== CPT1A, Carnitine O-palmitoyltransferase in Callithrix jacchus [U3CVJ4] ==

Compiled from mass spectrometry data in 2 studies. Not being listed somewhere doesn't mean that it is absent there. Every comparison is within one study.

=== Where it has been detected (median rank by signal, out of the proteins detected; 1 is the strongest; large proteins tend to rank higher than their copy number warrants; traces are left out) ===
- testicular peritubular cells; rank 1000 of 2200 (1 study)
- testis; rank 1300 of 2500 (1 study)

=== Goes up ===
- bleomycin (25 µg/ml, 24 h, analysed after 10 days) vs DMSO vehicle — immortalized marmoset testicular peritubular cells (iMKTPC) in culture — 1.5× (n=4)